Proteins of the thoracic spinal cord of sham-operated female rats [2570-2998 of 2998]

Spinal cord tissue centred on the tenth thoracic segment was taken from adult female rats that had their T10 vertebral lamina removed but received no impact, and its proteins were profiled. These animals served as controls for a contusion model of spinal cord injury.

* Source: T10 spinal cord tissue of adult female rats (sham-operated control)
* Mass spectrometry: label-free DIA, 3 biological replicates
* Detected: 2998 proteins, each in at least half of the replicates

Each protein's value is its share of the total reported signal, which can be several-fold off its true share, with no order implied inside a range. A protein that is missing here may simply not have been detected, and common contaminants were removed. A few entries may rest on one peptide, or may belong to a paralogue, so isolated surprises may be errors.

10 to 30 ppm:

| gene name | protein id | protein name |
| --- | --- | --- |
| Aasdhppt | B2RYJ4 | L-aminoadipate-semialdehyde dehydrogenase-phosphopantetheinyl transferase |
| Abcb6 | O70595 | ATP-binding cassette sub-family B member 6 |
| Ace2 | Q5EGZ1 | Angiotensin-converting enzyme 2 |
| Adamts4 | Q9ESP7 | A disintegrin and metalloproteinase with thrombospondin motifs 4 |
| Adgrl1 | O88917 | Adhesion G protein-coupled receptor L1 |
| Agrn | P25304 | Agrin |
| Akap2 | Q5U301 | A-kinase anchor protein 2 |
| Aldh16a1 | Q3T1L0 | Aldehyde dehydrogenase family 16 member A1 |
| Aldh3b1 | Q5XI42 | Aldehyde dehydrogenase family 3 member B1 |
| Als2 | P0C5Y8 | Alsin |
| Ankle2 | Q7TP65 | Ankyrin repeat and LEM domain-containing protein 2 |
| Ankrd46 | Q76K24 | Ankyrin repeat domain-containing protein 46 |
| Apba1 | O35430 | Amyloid-beta A4 precursor protein-binding family A member 1 |
| Arfgap2 | Q3MID3 | ADP-ribosylation factor GTPase-activating protein 2 |
| Arl2bp | Q4V8C5 | ADP-ribosylation factor-like protein 2-binding protein |
| Atg9a | Q5FWU3 | Autophagy-related protein 9A |
| Aup1 | A1L134 | Lipid droplet-regulating VLDL assembly factor AUP1 |
| Azgp1 | Q63678 | Zinc-alpha-2-glycoprotein |
| B1WC88 | B1WC88 | UPF0729 protein C18orf32 homolog |
| Babam1 | Q5XIJ6 | BRISC and BRCA1-A complex member 1 |
| Bet1 | Q62896 | BET1 homolog |
| Bnip1 | Q8VHI8 | Vesicle transport protein SEC20 |
| Borcs6 | Q66H43 | BLOC-1-related complex subunit 6 |
| Ca5b | Q66HG6 | Carbonic anhydrase 5B, mitochondrial |
| Cacng2 | Q71RJ2 | Voltage-dependent calcium channel gamma-2 subunit |
| Camk4 | P13234 | Calcium/calmodulin-dependent protein kinase type IV |
| Cand2 | Q9R0L4 | Cullin-associated NEDD8-dissociated protein 2 |
| Carm1 | Q4AE70 | Histone-arginine methyltransferase CARM1 |
| Ccdc50 | Q810U0 | Coiled-coil domain-containing protein 50 |
| Cd14 | Q63691 | Monocyte differentiation antigen CD14 |
| Cd1d | Q63493 | Antigen-presenting glycoprotein CD1d |
| Cdc42bpa | O54874 | Serine/threonine-protein kinase MRCK alpha |
| Cdc42ep2 | Q5PQP4 | Cdc42 effector protein 2 |
| Cdh1 | Q9R0T4 | Cadherin-1 |
| Cdk16 | Q63686 | Cyclin-dependent kinase 16 |
| Cfap418 | Q6AY71 | Cilia- and flagella-associated protein 418 |
| Chgb | O35314 | Secretogranin-1 |
| Clpb | Q9WTT2 | Mitochondrial disaggregase |
| Clpx | Q5U2U0 | ATP-dependent clpX-like chaperone, mitochondrial |
| Cnot9 | Q5PQL2 | CCR4-NOT transcription complex subunit 9 |
| Cntfr | Q08406 | Ciliary neurotrophic factor receptor subunit alpha |
| Creb1 | P15337 | Cyclic AMP-responsive element-binding protein 1 |
| Crnkl1 | P63155 | Crooked neck-like protein 1 |
| Crppa | Q5S6T3 | D-ribitol-5-phosphate cytidylyltransferase |
| Crtc1 | Q157S1 | CREB-regulated transcription coactivator 1 |
| Csrp2 | Q62908 | Cysteine and glycine-rich protein 2 |
| Cttnbp2 | Q2IBD4 | Cortactin-binding protein 2 |
| Cxadr | Q9R066 | Coxsackievirus and adenovirus receptor homolog |
| Cyba | Q62737 | Cytochrome b-245 light chain |
| Cyp20a1 | Q6P7D4 | Cytochrome P450 20A1 |
| Cyp2j3 | P51590 | Cytochrome P450 2J3 |
| Ddx21 | Q3B8Q1 | Nucleolar RNA helicase 2 |
| Diaph1 | F1M775 | Protein diaphanous homolog 1 |
| Dkc1 | P40615 | H/ACA ribonucleoprotein complex subunit DKC1 |
| Dlg3 | Q62936 | Disks large homolog 3 |
| Ebp | Q9JJ46 | 3-beta-hydroxysteroid-Delta(8),Delta(7)-isomerase |
| Eif5b | B2GUV7 | Eukaryotic translation initiation factor 5B |
| Eipr1 | Q5PPK9 | EARP and GARP complex-interacting protein 1 |
| Elac2 | Q8CGS5 | Zinc phosphodiesterase ELAC protein 2 |
| Entpd5 | Q6P6S9 | Ectonucleoside triphosphate diphosphohydrolase 5 |
| Eps8 | F1M3L7 | Epidermal growth factor receptor kinase substrate 8 |
| Esam | Q6AYD4 | Endothelial cell-selective adhesion molecule |
| F10 | Q63207 | Coagulation factor X |
| F12 | D3ZTE0 | Coagulation factor XII |
| Fads2 | Q9Z122 | Acyl-CoA 6-desaturase |
| Faim | Q8R5H8 | Fas apoptotic inhibitory molecule 1 |
| Fbl | P22509 | rRNA 2'-O-methyltransferase fibrillarin |
| Fbxl20 | Q9QZH7 | F-box/LRR-repeat protein 20 |
| Fgfr1/Fgfr4 | Q04589 | Fibroblast growth factor receptor 1 |
| Fmr1 | Q80WE1 | Fragile X messenger ribonucleoprotein 1 |
| Fstl1 | Q62632 | Follistatin-related protein 1 |
| Gabbr2 | O88871 | Gamma-aminobutyric acid type B receptor subunit 2 |
| Gabrg1/Gabrg2 | P23574 | Gamma-aminobutyric acid receptor subunit gamma-1 |
| Gfpt1 | P82808 | Glutamine--fructose-6-phosphate aminotransferase [isomerizing] 1 |
| Gjb2 | P21994 | Gap junction beta-2 protein |
| Glmp | Q68FV6 | Glycosylated lysosomal membrane protein |
| Gls2 | P28492 | Glutaminase liver isoform, mitochondrial |
| Glyr1 | Q5RKH0 | Cytokine-like nuclear factor N-PAC |
| Gnpat | Q9ES71 | Dihydroxyacetone phosphate acyltransferase |
| Golga2 | Q62839 | Golgin subfamily A member 2 |
| Golga5 | Q3ZU82 | Golgin subfamily A member 5 |
| Golim4 | Q5BJK8 | Golgi integral membrane protein 4 |
| Golph3 | Q9ERE4 | Golgi phosphoprotein 3 |
| Gorasp1 | O35254 | Golgi reassembly-stacking protein 1 |
| Gpcpd1 | Q80VJ4 | Glycerophosphocholine phosphodiesterase GPCPD1 |
| Gria4 | P19493 | Glutamate receptor 4 |
| Grk5 | Q62833 | G protein-coupled receptor kinase 5 |
| Grm3 | P31422 | Metabotropic glutamate receptor 3 |
| Grn | P23785 | Progranulin |
| Gtf2f2 | Q01750 | General transcription factor IIF subunit 2 |
| Gucy1b1 | P20595 | Guanylate cyclase soluble subunit beta-1 |
| Gypc | Q6XFR6 | Glycophorin-C |
| Hdgfl2 | Q925G1 | Hepatoma-derived growth factor-related protein 2 |
| Hexim1 | Q5M9G1 | Protein HEXIM1 |
| Hspa14 | Q6AYB4 | Heat shock 70 kDa protein 14 |
| Htt | P51111 | Huntingtin |
| Il6st | P40190 | Interleukin-6 receptor subunit beta |
| Ilkap | Q9Z1Z6 | Integrin-linked kinase-associated serine/threonine phosphatase 2C |
| Inppl1 | Q9WVR3 | Phosphatidylinositol 3,4,5-trisphosphate 5-phosphatase 2 |
| Irf2bpl | Q5EIC4 | Probable E3 ubiquitin-protein ligase IRF2BPL |
| Itga7 | Q63258 | Integrin alpha-7 |
| Itgb3 | Q8R2H2 | Integrin beta-3 |
| Itgb4 | Q64632 | Integrin beta-4 |
| Jakmip1 | Q3SWS9 | Janus kinase and microtubule-interacting protein 1 |
| Jtb | O88823 | Protein JTB |
| Klhl22 | D3ZZC3 | Kelch-like protein 22 |
| Lbr | O08984 | Delta(14)-sterol reductase LBR |
| Lhfpl6 | Q5BJS2 | LHFPL tetraspan subfamily member 6 protein |
| Lima1 | F1LR10 | LIM domain and actin-binding protein 1 |
| Lpcat1 | Q1HAQ0 | Lysophosphatidylcholine acyltransferase 1 |
| Lrrn1 | Q32Q07 | Leucine-rich repeat neuronal protein 1 |
| Lyn | Q07014 | Tyrosine-protein kinase Lyn |
| Manba | Q4FZV0 | Beta-mannosidase |
| Mapk14 | P70618 | Mitogen-activated protein kinase 14 |
| Mapkapk3 | Q66H84 | MAP kinase-activated protein kinase 3 |
| Mecp2 | Q00566 | Methyl-CpG-binding protein 2 |
| Minpp1 | O35217 | Multiple inositol polyphosphate phosphatase 1 |
| Mprip | Q9ERE6 | Myosin phosphatase Rho-interacting protein |
| Mrpl14 | Q7M0E7 | Large ribosomal subunit protein uL14m |
| Mrpl9 | Q641X9 | Large ribosomal subunit protein bL9m |
| Mrps15 | Q5XI37 | Small ribosomal subunit protein uS15m |
| Mrps7 | Q5I0K8 | Small ribosomal subunit protein uS7m |
| Mtfr1l | Q5XII9 | Mitochondrial fission regulator 1-like |
| Mtrf1l | Q4V7E5 | Peptide chain release factor 1-like, mitochondrial |
| Mturn | Q5XI20 | Maturin |
| Mx2 | P18589 | Interferon-induced GTP-binding protein Mx2 |
| Myo9b | Q63358 | Unconventional myosin-IXb |
| Naa11 | Q4V8K3 | N-alpha-acetyltransferase 11 |
| Naa25 | Q6QI44 | N-alpha-acetyltransferase 25, NatB auxiliary subunit |
| Ndel1 | Q78PB6 | Nuclear distribution protein nudE-like 1 |
| Nes | P21263 | Nestin |
| Ngb | Q99JA8 | Neuroglobin |
| Ngly1 | Q5XI55 | Peptide-N(4)-(N-acetyl-beta-glucosaminyl)asparagine amidase |
| Nlrx1 | Q5FVQ8 | NLR family member X1 |
| Nrp1 | Q9QWJ9 | Neuropilin-1 |
| Nrp2 | O35276 | Neuropilin-2 |
| Ntmt1 | Q5BJX0 | N-terminal Xaa-Pro-Lys N-methyltransferase 1 |
| Nup153 | P49791 | Nuclear pore complex protein Nup153 |
| Nup50 | O08587 | Nuclear pore complex protein Nup50 |
| Nup54 | P70582 | Nuclear pore complex protein Nup54 |
| Nup93 | Q66HC5 | Nuclear pore complex protein Nup93 |
| Oas1a | Q05961 | 2'-5'-oligoadenylate synthase 1A |
| Ocrl | D3ZGS3 | Inositol polyphosphate 5-phosphatase OCRL |
| Ogfr | Q9QXY4 | Opioid growth factor receptor |
| P0CD96 | P0CD96 | Overexpressed in colon carcinoma 1 protein homolog |
| Pacc1 | Q66H28 | Proton-activated chloride channel |
| Palld | P0C5E3 | Palladin |
| Parp1 | P27008 | Poly [ADP-ribose] polymerase 1 |
| Pars2 | Q5M7W7 | Probable proline--tRNA ligase, mitochondrial |
| Pcyt1a | P19836 | Choline-phosphate cytidylyltransferase A |
| Pdcd4 | Q9JID1 | Programmed cell death protein 4 |
| Pdcl | Q63737 | Phosducin-like protein |
| Pgam5 | Q562B5 | Serine/threonine-protein phosphatase PGAM5, mitochondrial |
| Phkg1 | P13286 | Phosphorylase b kinase gamma catalytic chain, skeletal muscle/heart isoform |
| Pick1 | Q9EP80 | PRKCA-binding protein |
| Pik3r4 | P0C0R5 | Phosphoinositide 3-kinase regulatory subunit 4 |
| Pkia | P63249 | cAMP-dependent protein kinase inhibitor alpha |
| Pkn2 | O08874 | Serine/threonine-protein kinase N2 |
| Pld1 | P70496 | Phospholipase D1 |
| Prkab2 | Q9QZH4 | 5'-AMP-activated protein kinase subunit beta-2 |
| Prpf19 | Q9JMJ4 | Pre-mRNA-processing factor 19 |
| Prrc2a | Q6MG48 | Protein PRRC2A |
| Psmb10 | Q4KM35 | Proteasome subunit beta type-10 |
| Psmd10 | Q9Z2X3 | 26S proteasome non-ATPase regulatory subunit 10 |
| Ptpn6 | P81718 | Tyrosine-protein phosphatase non-receptor type 6 |
| Ptprc | P04157 | Receptor-type tyrosine-protein phosphatase C |
| Ptprn2 | Q63475 | Receptor-type tyrosine-protein phosphatase N2 |
| Pxk | Q4FZZ1 | PX domain-containing protein kinase-like protein |
| Q4G008 | Q4G008 | Uncharacterized protein KIAA0930 homolog |
| Rab29 | Q63481 | Ras-related protein Rab-7L1 |
| Rab34 | Q5U1Y1 | Ras-related protein Rab-34 |
| Ramp1 | Q9JJ74 | Receptor activity-modifying protein 1 |
| Rasgrf1 | P28818 | Ras-specific guanine nucleotide-releasing factor 1 |
| Rbm42 | Q6AXT7 | RNA-binding protein 42 |
| Rbp4 | P04916 | Retinol-binding protein 4 |
| Rcan2 | Q8CH27 | Calcipressin-2 |
| Retreg1 | Q5FVM3 | Reticulophagy regulator 1 |
| Rfc2 | Q641W4 | Replication factor C subunit 2 |
| Rilpl1 | D3ZUQ0 | RILP-like protein 1 |
| Rnf114 | Q6J2U6 | E3 ubiquitin-protein ligase RNF114 |
| Rnf123 | D3ZXK7 | E3 ubiquitin-protein ligase RNF123 |
| Rpap1 | Q3T1I9 | RNA polymerase II-associated protein 1 |
| Rpap3 | Q68FQ7 | RNA polymerase II-associated protein 3 |
| Rtkn | Q6V7V2 | Rhotekin |
| S1pr5 | Q9JKM5 | Sphingosine 1-phosphate receptor 5 |
| Scaf4 | Q63627 | SR-related and CTD-associated factor 4 |
| Scn2a | P04775 | Sodium channel protein type 2 subunit alpha |
| Sdhaf2 | Q5RJQ7 | Succinate dehydrogenase assembly factor 2, mitochondrial |
| Sel1l | Q80Z70 | Protein sel-1 homolog 1 |
| Selenos | Q8VHV8 | Selenoprotein S |
| Sh3bp1 | D3ZFJ3 | SH3 domain-binding protein 1 |
| Sil1 | Q6P6S4 | Nucleotide exchange factor SIL1 |
| Slc15a4 | O09014 | Solute carrier family 15 member 4 |
| Slc25a29 | Q5HZE0 | Mitochondrial basic amino acids transporter |
| Slc33a1 | Q6AYY8 | Acetyl-coenzyme A transporter 1 |
| Slc35f6 | Q5RKH7 | Solute carrier family 35 member F6 |
| Slc39a6 | Q4V887 | Zinc transporter ZIP6 |
| Slc5a7 | Q9JMD7 | High affinity choline transporter 1 |
| Slc8a2 | P48768 | Sodium/calcium exchanger 2 |
| Slk | O08815 | STE20-like serine/threonine-protein kinase |
| Smpd2 | Q9ET64 | Sphingomyelin phosphodiesterase 2 |
| Smyd2 | Q7M6Z3 | N-lysine methyltransferase SMYD2 |
| Snrnp200 | F1LNJ2 | U5 small nuclear ribonucleoprotein 200 kDa helicase |
| Spg7 | Q7TT47 | Mitochondrial inner membrane m-AAA protease component paraplegin |
| Spon1 | P35446 | Spondin-1 |
| Sra1 | Q6QGW5 | Steroid receptor RNA activator 1 |
| Srd5a3 | Q5RJM1 | Polyprenal reductase |
| Ssr3 | Q08013 | Translocon-associated protein subunit gamma |
| Ssu72 | Q4KLK9 | RNA polymerase II subunit A C-terminal domain phosphatase SSU72 |
| Stat5b/Stat5a | P52632 | Signal transducer and activator of transcription 5B |
| Stxbp2 | Q62753 | Syntaxin-binding protein 2 |
| Svop | Q9Z2I7 | Synaptic vesicle 2-related protein |
| Tbcel | Q5PQJ7 | Tubulin-specific chaperone cofactor E-like protein |
| Tfam | Q91ZW1 | Transcription factor A, mitochondrial |
| Timm10b | Q9R1B1 | Mitochondrial import inner membrane translocase subunit Tim10 B |
| Timp2 | P30121 | Metalloproteinase inhibitor 2 |
| Tmem100 | Q569C0 | Transmembrane protein 100 |
| Tmem176a | Q4G068 | Transmembrane protein 176A |
| Tmem97 | Q5U3Y7 | Sigma intracellular receptor 2 |
| Tomm40l | A4F267 | Mitochondrial import receptor subunit TOM40B |
| Tpbg | Q5PQV5 | Trophoblast glycoprotein |
| Tpm2 | P58775 | Tropomyosin beta chain |
| Tprkb | Q5PQR8 | EKC/KEOPS complex subunit Tprkb |
| Trappc13 | Q5M887 | Trafficking protein particle complex subunit 13 |
| Trip10 | P97531 | Cdc42-interacting protein 4 |
| Tsc1 | Q9Z136 | Hamartin |
| Ttgn1 | P19814 | Trans-Golgi network integral membrane protein TGN38 |
| Ttr | P02767 | Transthyretin |
| Ubap1 | Q5XIS7 | Ubiquitin-associated protein 1 |
| Ube2f | Q5U203 | NEDD8-conjugating enzyme UBE2F |
| Unc45a | Q32PZ3 | Protein unc-45 homolog A |
| Usp10 | Q3KR59 | Ubiquitin carboxyl-terminal hydrolase 10 |
| Usp11 | Q5D006 | Ubiquitin carboxyl-terminal hydrolase 11 |
| Vps33b | Q63616 | Vacuolar protein sorting-associated protein 33B |
| Vps50 | F1LSG8 | Syndetin |
| Washc2 | Q80X08 | WASH complex subunit 2 |
| Wbp11 | Q5PQQ2 | WW domain-binding protein 11 |
| Wipf1 | Q6IN36 | WAS/WASL-interacting protein family member 1 |
| Yipf6 | Q4QQU5 | Protein YIPF6 |
| Zc3h15 | Q6U6G5 | Zinc finger CCCH domain-containing protein 15 |
| Zdhhc5 | Q2THW7 | Palmitoyltransferase ZDHHC5 |
| Zfr | Q562A2 | Zinc finger RNA-binding protein |
| Zfyve27 | Q6P7B7 | Protrudin |
| Zw10 | Q4V8C2 | Centromere/kinetochore protein zw10 homolog |

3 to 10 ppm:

| gene | accession | name |
| --- | --- | --- |
| Abcd1 | D3ZHR2 | ATP-binding cassette sub-family D member 1 |
| Ace | P47820 | Angiotensin-converting enzyme |
| Acsl5 | O88813 | Long-chain-fatty-acid--CoA ligase 5 |
| Adam17 | Q9Z1K9 | Disintegrin and metalloproteinase domain-containing protein 17 |
| Afap1 | Q8VH46 | Actin filament-associated protein 1 |
| Agtrap | Q642A2 | Type-1 angiotensin II receptor-associated protein |
| Ahi1 | Q6DTM3 | Jouberin |
| Akap8 | Q63014 | A-kinase anchor protein 8 |
| Alg10b | O88788 | Dol-P-Glc:Glc(2)Man(9)GlcNAc(2)-PP-Dol alpha-1,2-glucosyltransferase |
| Aox1 | Q9Z0U5 | Aldehyde oxidase 1 |
| Arrb2 | P29067 | Beta-arrestin-2 |
| Atp9b | D4ABB8 | Probable phospholipid-transporting ATPase IIB |
| Bud31 | O70454 | Protein BUD31 homolog |
| C1s | Q6P6T1 | Complement C1s subcomponent |
| C8b | P55314 | Complement component C8 beta chain |
| Camkk2 | O88831 | Calcium/calmodulin-dependent protein kinase kinase 2 |
| Camsap1 | D3Z8E6 | Calmodulin-regulated spectrin-associated protein 1 |
| Camsap2 | D4AEC2 | Calmodulin-regulated spectrin-associated protein 2 |
| Casp1 | P43527 | Caspase-1 |
| Cav2 | Q2IBC5 | Caveolin-2 |
| Cbr4 | Q7TS56 | 3-oxoacyl-[acyl-carrier-protein] reductase |
| Cd93 | Q9ET61 | Complement component C1q receptor |
| Cdc42se1 | Q5BJM7 | CDC42 small effector protein 1 |
| Cdc42se2 | A1L1K4 | CDC42 small effector protein 2 |
| Cdip1 | Q5U2U6 | Cell death-inducing p53-target protein 1 |
| Cndp1 | Q66HG3 | Beta-Ala-His dipeptidase |
| Cnot10 | Q5XIA4 | CCR4-NOT transcription complex subunit 10 |
| Cyb5d2 | Q6AY62 | Neuferricin |
| Cyp2u1 | Q4V8D1 | Cytochrome P450 2U1 |
| Dbh | Q05754 | Dopamine beta-hydroxylase |
| Ddi1 | A0JPP7 | Protein DDI1 homolog 1 |
| Ddx46 | Q62780 | Probable ATP-dependent RNA helicase DDX46 |
| Defa | Q62715 | Neutrophil antibiotic peptide NP-2 |
| Dhrs9 | Q8VD48 | Dehydrogenase/reductase SDR family member 9 |
| Dhtkd1 | Q4KLP0 | 2-oxoadipate dehydrogenase complex component E1 |
| Dhx36 | D4A2Z8 | ATP-dependent DNA/RNA helicase DHX36 |
| Dnajc17 | D3ZSC8 | DnaJ homolog subfamily C member 17 |
| Dnajc2 | Q7TQ20 | DnaJ homolog subfamily C member 2 |
| Ecsit | Q5XIC2 | Evolutionarily conserved signaling intermediate in Toll pathway, mitochondrial |
| Eif2d | Q5PPG7 | Eukaryotic translation initiation factor 2D |
| Enpp3 | P97675 | Ectonucleotide pyrophosphatase/phosphodiesterase family member 3 |
| Eogt | Q5NDL0 | EGF domain-specific O-linked N-acetylglucosamine transferase |
| Ephb1 | P09759 | Ephrin type-B receptor 1 |
| F9 | P16296 | Coagulation factor IX |
| Fads3 | Q8K1P9 | Fatty acid desaturase 3 |
| Fam131b | Q568Z1 | Protein FAM131B |
| Fam89b | Q566R4 | Leucine repeat adapter protein 25 |
| Fbxo30 | Q5XI67 | F-box only protein 30 |
| Fen1 | Q5XIP6 | Flap endonuclease 1 |
| Fgf2 | P13109 | Fibroblast growth factor 2 |
| Fundc1 | Q5BJS4 | FUN14 domain-containing protein 1 |
| Gab2 | Q9EQH1 | GRB2-associated-binding protein 2 |
| Galnt7 | Q9R0C5 | N-acetylgalactosaminyltransferase 7 |
| Glrx2 | Q6AXW1 | Glutaredoxin-2, mitochondrial |
| Gpld1 | Q8R2H5 | Phosphatidylinositol-glycan-specific phospholipase D |
| Grid2 | Q63226 | Glutamate receptor ionotropic, delta-2 |
| Gtf2f1 | Q6AY96 | General transcription factor IIF subunit 1 |
| Gusb | P06760 | Beta-glucuronidase |
| Hmbs | P19356 | Porphobilinogen deaminase |
| Hmgn5 | B4F777 | High mobility group nucleosome-binding domain-containing protein 5 |
| Inpp5d | P97573 | Phosphatidylinositol 3,4,5-trisphosphate 5-phosphatase 1 |
| Itpr2 | P29995 | Inositol 1,4,5-trisphosphate-gated calcium channel ITPR2 |
| Klkb1 | P14272 | Plasma kallikrein |
| Mcfd2 | Q8K5B3 | Multiple coagulation factor deficiency protein 2 homolog |
| Mgat2 | Q09326 | Alpha-1,6-mannosyl-glycoprotein 2-beta-N-acetylglucosaminyltransferase |
| Mgrn1 | Q5XIQ4 | E3 ubiquitin-protein ligase MGRN1 |
| Mical1 | D3ZBP4 | [F-actin]-monooxygenase MICAL1 |
| Mkln1 | Q99PV3 | Muskelin |
| Mpp3 | O88954 | MAGUK p55 subfamily member 3 |
| Mrps25 | Q4QR80 | Small ribosomal subunit protein mS25 |
| Mt-atp6 | P05504 | ATP synthase F(0) complex subunit a |
| Mybbp1a | O35821 | Myb-binding protein 1A |
| Myh7 | P02564 | Myosin-7 |
| Naa35 | Q6DKG0 | N-alpha-acetyltransferase 35, NatC auxiliary subunit |
| Ncf1 | F1M707 | Neutrophil cytosolic factor 1 |
| Ncf2 | A7E3N2 | Neutrophil cytosol factor 2 |
| Neo1 | P97603 | Neogenin |
| Ninj1 | P70617 | Ninjurin-1 |
| Optn | Q8R5M4 | Optineurin |
| Os9 | Q5RKH6 | Protein OS-9 |
| P2rx4 | P51577 | P2X purinoceptor 4 |
| P81827 | P81827 | Urinary protein 1 |
| Parg | Q9QYM2 | Poly(ADP-ribose) glycohydrolase |
| Pcolce | O08628 | Procollagen C-endopeptidase enhancer 1 |
| Pcsk2 | P28841 | Neuroendocrine convertase 2 |
| Pds5b | Q6TRW4 | Sister chromatid cohesion protein PDS5 homolog B |
| Phax | Q63068 | Phosphorylated adapter RNA export protein |
| Phf5a | P83871 | PHD finger-like domain-containing protein 5A |
| Pi4kb | O08561 | Phosphatidylinositol 4-kinase beta |
| Pigx | Q60GF7 | GPI alpha-1,4-mannosyltransferase I, stabilizing subunit |
| Pik3ca | A0A0G2K344 | Phosphatidylinositol 4,5-bisphosphate 3-kinase catalytic subunit alpha isoform |
| Pik3cb | Q9Z1L0 | Phosphatidylinositol 4,5-bisphosphate 3-kinase catalytic subunit beta isoform |
| Pja2 | Q63364 | E3 ubiquitin-protein ligase Praja-2 |
| Plcg2 | P24135 | 1-phosphatidylinositol 4,5-bisphosphate phosphodiesterase gamma-2 |
| Plod1 | Q63321 | Procollagen-lysine,2-oxoglutarate 5-dioxygenase 1 |
| Plrg1 | Q9WUC8 | Pleiotropic regulator 1 |
| Ppig | O55035 | Peptidyl-prolyl cis-trans isomerase G |
| Ppp1r14b | Q8K3F3 | Protein phosphatase 1 regulatory subunit 14B |
| Prpf6 | A1A5S1 | Pre-mRNA-processing factor 6 |
| Ptdss1 | Q5PQL5 | Phosphatidylserine synthase 1 |
| Ptp4a1 | Q78EG7 | Protein tyrosine phosphatase type IVA 1 |
| Pxmp2 | Q07066 | Peroxisomal membrane protein 2 |
| Q6AY72 | Q6AY72 | UPF0449 protein C19orf25 homolog |
| Qrsl1 | Q5FWT5 | Glutamyl-tRNA(Gln) amidotransferase subunit A, mitochondrial |
| Rab26 | P51156 | Ras-related protein Rab-26 |
| Ralgapb | P86410 | Ral GTPase-activating protein subunit beta |
| Rassf2 | Q3B7D5 | Ras association domain-containing protein 2 |
| Raver1 | Q5XI28 | Ribonucleoprotein PTB-binding 1 |
| Rbmxl1 | D4AE41 | RNA binding motif protein, X-linked-like-1 |
| Rhoq | Q9JJL4 | Rho-related GTP-binding protein RhoQ |
| Ripor1 | Q4FZU8 | Rho family-interacting cell polarization regulator 1 |
| Rlc-a | P13832 | Myosin regulatory light chain RLC-A |
| Rnase4 | O55004 | Ribonuclease 4 |
| Rnf2 | Q4KLY4 | E3 ubiquitin-protein ligase RING2 |
| Rrm2 | Q4KLN6 | Ribonucleoside-diphosphate reductase subunit M2 |
| Sart1 | Q5XIW8 | U4/U6.U5 tri-snRNP-associated protein 1 |
| Scoc | Q5RJZ6 | Short coiled-coil protein |
| Scrn2 | Q6AYR8 | Secernin-2 |
| Selenof | Q923V8 | Selenoprotein F |
| Selenop | P25236 | Selenoprotein P |
| Serpina10 | Q62975 | Protein Z-dependent protease inhibitor |
| Sf3a2 | Q6AXT8 | Splicing factor 3A subunit 2 |
| Sh2b1 | Q62985 | SH2B adapter protein 1 |
| Shoc2 | Q6AYI5 | Leucine-rich repeat protein SHOC-2 |
| Slc11a2 | O54902 | Natural resistance-associated macrophage protein 2 |
| Slc23a2 | Q9WTW8 | Solute carrier family 23 member 2 |
| Slc25a40 | Q498U3 | Mitochondrial glutathione transporter SLC25A40 |
| Slc25a42 | P0C546 | Mitochondrial coenzyme A transporter SLC25A42 |
| Slc36a1 | Q924A5 | Proton-coupled amino acid transporter 1 |
| Slco3a1 | Q99N02 | Solute carrier organic anion transporter family member 3A1 |
| Slmap | P0C219 | Sarcolemmal membrane-associated protein |
| Smc3 | P97690 | Structural maintenance of chromosomes protein 3 |
| Soat1 | O70536 | Sterol O-acyltransferase 1 |
| Spryd7 | Q5M7T2 | SPRY domain-containing protein 7 |
| Sptlc2 | Q3B7D2 | Serine palmitoyltransferase 2 |
| Stbd1 | Q5FVN1 | Starch-binding domain-containing protein 1 |
| Steap4 | Q4V8K1 | Metalloreductase STEAP4 |
| Ston2 | D4AB66 | Stonin-2 |
| Stx2 | P50279 | Syntaxin-2 |
| Stx5 | Q08851 | Syntaxin-5 |
| Sumo2 | P61959 | Small ubiquitin-related modifier 2 |
| Synj2 | O55207 | Synaptojanin-2 |
| Tep1 | O08653 | Telomerase protein component 1 |
| Thrap3 | Q5M7V8 | Thyroid hormone receptor-associated protein 3 |
| Timp1 | P30120 | Metalloproteinase inhibitor 1 |
| Tm9sf1 | Q66HF2 | Transmembrane 9 superfamily member 1 |
| Top1 | Q9WUL0 | DNA topoisomerase 1 |
| Tor1a | Q68G38 | Torsin-1A |
| Tp53i11 | B3DMA0 | Tumor protein p53-inducible protein 11 |
| Trip12 | F1LP64 | E3 ubiquitin-protein ligase TRIP12 |
| Txnip | Q5M7W1 | Thioredoxin-interacting protein |
| Usp19 | Q6J1Y9 | Ubiquitin carboxyl-terminal hydrolase 19 |
| Vav1 | P54100 | Proto-oncogene vav |
| Vhl | Q64259 | von Hippel-Lindau disease tumor suppressor |
| Vipas39 | Q5PQN6 | Spermatogenesis-defective protein 39 homolog |
| Wdr91 | B2RYI0 | WD repeat-containing protein 91 |
| Yrdc | Q499R4 | Threonylcarbamoyl-AMP synthase |
| Zc3hav1 | Q8K3Y6 | Zinc finger CCCH-type antiviral protein 1 |
| Zfyve21 | D3ZVP7 | Zinc finger FYVE domain-containing protein 21 |

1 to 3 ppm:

| symbol | accession | name |
| --- | --- | --- |
| Adh1 | P06757 | Alcohol dehydrogenase 1 |
| Cdc73 | Q4V8C8 | Parafibromin |
| Cdk9 | Q641Z4 | Cyclin-dependent kinase 9 |
| Cldn19 | Q5QT56 | Claudin-19 |
| Csf1 | Q8JZQ0 | Macrophage colony-stimulating factor 1 |
| Dnmt1 | Q9Z330 | DNA (cytosine-5)-methyltransferase 1 |
| Efemp1 | O35568 | EGF-containing fibulin-like extracellular matrix protein 1 |
| Hsd11b1 | P16232 | 11-beta-hydroxysteroid dehydrogenase 1 |
| Mrps31 | B0BN56 | Small ribosomal subunit protein mS31 |
| Nolc1 | P41777 | Nucleolar and coiled-body phosphoprotein 1 |
| Numb | Q2LC84 | Protein numb homolog |
| P80349 | P80349 | Fuctinin-3 |
| Pde5a | O54735 | cGMP-specific 3',5'-cyclic phosphodiesterase |
| Plpp6 | Q66H88 | Polyisoprenoid diphosphate/phosphate phosphohydrolase PLPP6 |
| Prmt3 | O70467 | Protein arginine N-methyltransferase 3 |
| Q6AXM9 | Q6AXM9 | RNA ligase 1 |
| Rab28 | P51158 | Ras-related protein Rab-28 |
| Sod3 | Q08420 | Extracellular superoxide dismutase [Cu-Zn] |
| Syt4 | P50232 | Synaptotagmin-4 |
| Trip13 | Q5XHZ9 | Pachytene checkpoint protein 2 homolog |
| Uxt | Q63ZY7 | Protein UXT |
| Xylb | Q3MIF4 | Xylulose kinase |
| Zc3h14 | Q7TMD5 | Zinc finger CCCH domain-containing protein 14 |

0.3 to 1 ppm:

| gene | accession | name |
| --- | --- | --- |
| Gas6 | Q63772 | Growth arrest-specific protein 6 |
| Grpcb | P08462 | Submandibular gland secretory Glx-rich protein CB |
| Iws1 | Q3SWT4 | Protein IWS1 homolog |